Title: Os02g0273100 protein (Os02g0273100), Oryza sativa

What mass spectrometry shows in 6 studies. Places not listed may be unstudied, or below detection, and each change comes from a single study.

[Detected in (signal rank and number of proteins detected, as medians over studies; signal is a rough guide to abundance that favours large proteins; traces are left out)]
- seedling	rank 910 of 4200 (1 study)
- leaf	rank 1500 of 7700 (4 studies, 1200 to 3400)
- shoot (Oryza sativa with Rhizoctonia solani)	rank 2900 of 4300 (1 study)
- shoot	rank 3000 of 4300 (1 study)

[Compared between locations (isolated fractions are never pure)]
- seed vs leaf — Oryza sativa — 5.1× lower (n=3)